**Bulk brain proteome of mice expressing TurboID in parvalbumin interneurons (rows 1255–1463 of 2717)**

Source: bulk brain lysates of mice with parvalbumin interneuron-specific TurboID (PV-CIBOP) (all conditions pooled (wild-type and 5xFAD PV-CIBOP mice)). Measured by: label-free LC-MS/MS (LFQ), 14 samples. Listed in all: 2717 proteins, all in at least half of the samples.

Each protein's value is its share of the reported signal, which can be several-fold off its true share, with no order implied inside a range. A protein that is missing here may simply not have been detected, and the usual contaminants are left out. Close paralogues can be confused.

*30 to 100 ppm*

| Symbol | Protein name |
| --- | --- |
| Acot11 | Acyl-coenzyme A thioesterase 11 |
| Acot9/Acot10 | Acyl-coenzyme A thioesterase 9, mitochondrial |
| Acsl1 | Long-chain-fatty-acid--CoA ligase 1 |
| Actr10 | Actin-related protein 10 |
| Adgrl1 | Adhesion G protein-coupled receptor L1 |
| Adgrl3 | Adhesion G protein-coupled receptor L3 |
| Adss2 | Adenylosuccinate synthetase isozyme 2 |
| Agfg1 | Arf-GAP domain and FG repeat-containing protein 1 |
| Aldh1b1 | Aldehyde dehydrogenase X, mitochondrial |
| Alyref/Alyref2 | THO complex subunit 4 |
| Arf6 | ADP-ribosylation factor 6 |
| Arhgap32 | Rho GTPase-activating protein 32 |
| Arrb1 | Beta-arrestin-1 |
| Atad1 | Outer mitochondrial transmembrane helix translocase |
| Blvra | Biliverdin reductase A |
| Btbd17 | BTB/POZ domain-containing protein 17 |
| C4b/C4a | Complement C4-B |
| Cacna1e | Voltage-dependent R-type calcium channel subunit alpha-1E |
| Cacna2d3 | Voltage-dependent calcium channel subunit alpha-2/delta-3 |
| Calu | Calumenin |
| Cdipt | CDP-diacylglycerol--inositol 3-phosphatidyltransferase |
| Cds2 | Phosphatidate cytidylyltransferase 2 |
| Celf2 | CUGBP Elav-like family member 2 |
| Cep170 | Centrosomal protein of 170 kDa |
| Chchd6 | MICOS complex subunit Mic25 |
| Chmp4b | Charged multivesicular body protein 4b |
| Chordc1 | Cysteine and histidine-rich domain-containing protein 1 |
| Clcn3 | H(+)/Cl(-) exchange transporter 3 |
| Copb1 | Coatomer subunit beta |
| Cops2 | COP9 signalosome complex subunit 2 |
| Cops3 | COP9 signalosome complex subunit 3 |
| Cops7a | COP9 signalosome complex subunit 7a |
| Cracdl | Capping protein inhibiting regulator of actin like |
| Cryz | Quinone oxidoreductase |
| Csnk2a2 | Casein kinase II subunit alpha' |
| Cul1 | Cullin-1 |
| Cul2 | Cullin-2 |
| Cyfip1 | Cytoplasmic FMR1-interacting protein 1 |
| Cyth2 | Cytohesin-2 |
| Dbt | Lipoamide acyltransferase component of branched-chain alpha-keto acid dehydrogenase complex, mitochondrial |
| Ddx17 | Probable ATP-dependent RNA helicase DDX17 |
| Ddx6 | Probable ATP-dependent RNA helicase DDX6 |
| Dlgap1 | Disks large-associated protein 1 |
| Dlgap4 | Disks large-associated protein 4 |
| Dnajc11 | DnaJ homolog subfamily C member 11 |
| Dnpep | Aspartyl aminopeptidase |
| Dpp3 | Dipeptidyl peptidase 3 |
| Eea1 | Early endosome antigen 1 |
| Eif3c | Eukaryotic translation initiation factor 3 subunit C |
| Eif3e | Eukaryotic translation initiation factor 3 subunit E |
| Eif4a1 | Eukaryotic initiation factor 4A-I |
| Eif4b | Eukaryotic translation initiation factor 4B |
| Eif4e | Eukaryotic translation initiation factor 4E |
| Eif4g1 | Eukaryotic translation initiation factor 4 gamma 1 |
| Elavl4 | ELAV-like protein 4 |
| Elfn2 | Protein phosphatase 1 regulatory subunit 29 |
| Emc1 | ER membrane protein complex subunit 1 |
| Enoph1 | Enolase-phosphatase E1 |
| Epha4 | Ephrin type-A receptor 4 |
| Epm2aip1 | EPM2A-interacting protein 1 |
| Erp29 | Endoplasmic reticulum resident protein 29 |
| Fech | Ferrochelatase, mitochondrial |
| Fhl1 | Four and a half LIM domains protein 1 |
| Fis1 | Mitochondrial fission 1 protein |
| Flii | Protein flightless-1 homolog |
| Gabarapl2 | Gamma-aminobutyric acid receptor-associated protein-like 2 |
| Gabbr1 | Gamma-aminobutyric acid type B receptor subunit 1 |
| Gabbr2 | Gamma-aminobutyric acid type B receptor subunit 2 |
| Gabrb3 | Gamma-aminobutyric acid receptor subunit beta-3 |
| Ggt7 | Glutathione hydrolase 7 |
| Glrx | Glutaredoxin-1 |
| Glrx3 | Glutaredoxin-3 |
| Gm49804 | Small ribosomal subunit protein eS10 |
| Gna13 | Guanine nucleotide-binding protein subunit alpha-13 |
| Gng12 | Guanine nucleotide-binding protein G(I)/G(S)/G(O) subunit gamma-12 |
| Gng4 | Guanine nucleotide-binding protein G(I)/G(S)/G(O) subunit gamma-4 |
| Grk2/Grk3 | Beta-adrenergic receptor kinase 1 |
| Grm5 | Metabotropic glutamate receptor 5 |
| Gstz1 | Maleylacetoacetate isomerase |
| H1-5 | Histone H1.5 |
| H2bu2/H2bc26/H2bc21 | H2B.U histone 2 |
| Hexb | Beta-hexosaminidase subunit beta |
| Hmgcs1 | Hydroxymethylglutaryl-CoA synthase, cytoplasmic |
| Iars1 | Isoleucine--tRNA ligase, cytoplasmic |
| Impact | Protein IMPACT |
| Ipo7 | Importin-7 |
| Itga10 | Integrin, alpha 10 |
| Kalrn | Kalirin |
| Kars1 | Lysine--tRNA ligase |
| Kbtbd11 | Kelch repeat and BTB domain-containing protein 11 |
| Kcna2 | Potassium voltage-gated channel subfamily A member 2 |
| Kcnma1 | Calcium-activated potassium channel subunit alpha-1 |
| Kctd12 | BTB/POZ domain-containing protein KCTD12 |
| Kpna3 | Importin subunit alpha-4 |
| Lrrc59 | Leucine-rich repeat-containing protein 59 |
| Map2k4 | Dual specificity mitogen-activated protein kinase kinase 4 |
| Mapk10 | Stress-activated protein kinase JNK |
| Mapre1 | Microtubule-associated protein RP/EB family member 1 |
| Mark2 | Serine/threonine-protein kinase MARK2 |
| Micos13 | MICOS complex subunit MIC13 |
| Mpi | Mannose-6-phosphate isomerase |
| Mras | Ras-related protein M-Ras |
| Mtch1 | Mitochondrial carrier homolog 1 |
| Mtco1 | Cytochrome c oxidase subunit 1 |
| Mthfd1l | Monofunctional C1-tetrahydrofolate synthase, mitochondrial |
| Mtor | Serine/threonine-protein kinase mTOR |
| Myh14 | Myosin-14 |
| Ndufb2 | NADH dehydrogenase [ubiquinone] 1 beta subcomplex subunit 2, mitochondrial |
| Nebl | LIM zinc-binding domain-containing Nebulette |
| Nmt1 | Glycylpeptide N-tetradecanoyltransferase 1 |
| Nucb1 | Nucleobindin-1 |
| Ociad1 | OCIA domain-containing protein 1 |
| Osbpl8 | Oxysterol-binding protein-related protein 8 |
| Paics | Bifunctional phosphoribosylaminoimidazole carboxylase/phosphoribosylaminoimidazole succinocarboxamide synthetase |
| Pcyt2 | Ethanolamine-phosphate cytidylyltransferase |
| Pdcd5 | Programmed cell death protein 5 |
| Pde10a | cAMP and cAMP-inhibited cGMP 3',5'-cyclic phosphodiesterase 10A |
| Pex5l | PEX5-related protein |
| Pgls | 6-phosphogluconolactonase |
| Plaa | Phospholipase A-2-activating protein |
| Plcl2 | Inactive phospholipase C-like protein 2 |
| Plcxd3 | PI-PLC X domain-containing protein 3 |
| Plppr4 | Phospholipid phosphatase-related protein type 4 |
| Ppp1r2 | Protein phosphatase inhibitor 2 |
| Prkar1a | cAMP-dependent protein kinase type I-alpha regulatory subunit |
| Prpf19 | Pre-mRNA-processing factor 19 |
| Psmb3 | Proteasome subunit beta type-3 |
| Psmb4 | Proteasome subunit beta type-4 |
| Psmd12 | 26S proteasome non-ATPase regulatory subunit 12 |
| Psmd4 | 26S proteasome non-ATPase regulatory subunit 4 |
| Psmd5 | 26S proteasome non-ATPase regulatory subunit 5 |
| Ptbp2 | Polypyrimidine tract-binding protein 2 |
| Rab12 | Ras-related protein Rab-12 |
| Rab1b | Ras-related protein Rab-1B |
| Rab21 | Ras-related protein Rab-21 |
| Rab3gap2 | Rab3 GTPase-activating protein non-catalytic subunit |
| Rabggta | Geranylgeranyl transferase type-2 subunit alpha |
| Rars1 | Arginine--tRNA ligase, cytoplasmic |
| Rbbp4 | Histone-binding protein RBBP4 |
| Rcn2 | Reticulocalbin-2 |
| Rheb | GTP-binding protein Rheb |
| Rpl18a | Large ribosomal subunit protein eL20 |
| Rpl21 | Large ribosomal subunit protein eL21 |
| Rpl23a | Large ribosomal subunit protein uL23 |
| Rpl28 | Large ribosomal subunit protein eL28 |
| Rpl32 | Large ribosomal subunit protein eL32 |
| Rpl35 | Large ribosomal subunit protein uL29 |
| Rps26 | Small ribosomal subunit protein eS26 |
| Rps5 | Small ribosomal subunit protein uS7 |
| Ruvbl1 | RuvB-like 1 |
| Ruvbl2 | RuvB-like 2 |
| S100b | Protein S100-B |
| Sar1a | Small COPII coat GTPase SAR1A |
| Sccpdh | Saccharopine dehydrogenase-like oxidoreductase |
| Scg2 | Secretogranin-2 |
| Scn1b | Sodium channel regulatory subunit beta-1 |
| Scn2b | Sodium channel regulatory subunit beta-2 |
| Sdhc | Succinate dehydrogenase cytochrome b560 subunit, mitochondrial |
| Sec24c | SEC24 homolog C, COPII coat complex component |
| Sec31a | Protein transport protein Sec31A |
| Setd7 | Histone-lysine N-methyltransferase SETD7 |
| Sgta | Small glutamine-rich tetratricopeptide repeat-containing protein alpha |
| Sh3bgrl2 | SH3 domain-binding glutamic acid-rich-like protein 2 |
| Slc12a2 | Solute carrier family 12 member 2 |
| Slc17a6 | Vesicular glutamate transporter 2 |
| Slc1a4 | Neutral amino acid transporter A |
| Slc25a46 | Mitochondrial outer membrane protein SLC25A46 |
| Slc27a4 | Long-chain fatty acid transport protein 4 |
| Slc2a1 | Solute carrier family 2, facilitated glucose transporter member 1 |
| Snph | Syntaphilin |
| Snrpd2 | Small nuclear ribonucleoprotein Sm D2 |
| Snrpd3 | Small nuclear ribonucleoprotein Sm D3 |
| Sorbs1 | Sorbin and SH3 domain-containing protein 1 |
| Sort1 | Sortilin |
| Sri | Sorcin |
| Srm | Spermidine synthase |
| Srp72 | Signal recognition particle subunit SRP72 |
| Ssb | Lupus La protein homolog |
| Stk32c | Serine/threonine-protein kinase 32C |
| Stk39 | STE20/SPS1-related proline-alanine-rich protein kinase |
| Strn3 | Striatin-3 |
| Strn4 | Striatin-4 |
| Stx7 | Syntaxin-7 |
| Stxbp5l | Syntaxin-binding protein 5-like |
| Syne1 | Nesprin-1 |
| Tbc1d24 | TBC1 domain family member 24 |
| Tbca | Tubulin-specific chaperone A |
| Them4 | Acyl-coenzyme A thioesterase THEM4 |
| Timm13 | Mitochondrial import inner membrane translocase subunit Tim13 |
| Tmed10 | Transmembrane emp24 domain-containing protein 10 |
| Tmem11 | Transmembrane protein 11, mitochondrial |
| Tmem30a | Cell cycle control protein 50A |
| Tmx2 | Thioredoxin-related transmembrane protein 2 |
| Tmx4 | Thioredoxin-related transmembrane protein 4 |
| Tpm3-rs7 | Tropomyosin 3, related sequence 7 |
| Trap1 | Heat shock protein 75 kDa, mitochondrial |
| Trim3 | Tripartite motif-containing protein 3 |
| Tsc22d1 | TSC22 domain family protein 1 |
| Ube2d3 | Ubiquitin-conjugating enzyme E2 D3 |
| Ubqln1 | Ubiquilin-1 |
| Upf1 | Regulator of nonsense transcripts 1 |
| Vamp1 | Vesicle-associated membrane protein 1 |
| Vat1 | Synaptic vesicle membrane protein VAT-1 homolog |
| Vps26a | Vacuolar protein sorting-associated protein 26A |
| Vps45 | Vacuolar protein sorting-associated protein 45 |
| Vps50 | Syndetin |
| Wdr13 | WD repeat-containing protein 13 |
| Wfs1 | Wolframin |
| Xpnpep1 | Xaa-Pro aminopeptidase 1 |